Title: Arabidopsis thaliana SCPL19 (Serine carboxypeptidase-like 19)

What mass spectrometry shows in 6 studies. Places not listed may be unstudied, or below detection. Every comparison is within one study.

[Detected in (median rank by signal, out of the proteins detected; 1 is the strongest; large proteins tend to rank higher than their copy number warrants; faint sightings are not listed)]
seed — rank 160 of 1400 (3 studies, 90 to 210)
dry seed — rank 290 of 2800 (1 study)

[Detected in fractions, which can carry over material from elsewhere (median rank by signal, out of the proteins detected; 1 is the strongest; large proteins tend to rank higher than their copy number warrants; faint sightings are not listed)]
seed, polysomes — rank 190 of 5300 (1 study)
seed, monosomes — rank 240 of 6300 (1 study)

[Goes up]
seeds of Arabidopsis thaliana accession Cvi-0 vs seeds of Arabidopsis thaliana accession Col-0 | Cvi-0 vs Col-0, imbibed seeds, monosomal fraction | 11× (n=3)
seeds of Arabidopsis thaliana accession Cvi-0 vs seeds of Arabidopsis thaliana accession Col-0 | Cvi-0 vs Col-0, imbibed seeds, polysomal fraction | 6.5× (n=3)
rof1 rof2 double mutant Arabidopsis thaliana seedlings vs wild-type Arabidopsis thaliana seedlings | rof1 rof2 double mutant vs wild type, both at 22 °C | 3.8× (n=3)

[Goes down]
seeds of Arabidopsis thaliana Col-0 | 48 h vs 26 h after imbibition | 3.4× (n=3)
seeds of Arabidopsis thaliana Col-0 | 72 h vs 48 h after imbibition | 3.5× (n=3)
seeds of Arabidopsis thaliana accession Col-0 | imbibed (48 h) vs after-ripened seeds, monosomal fraction | 4.9× (n=3)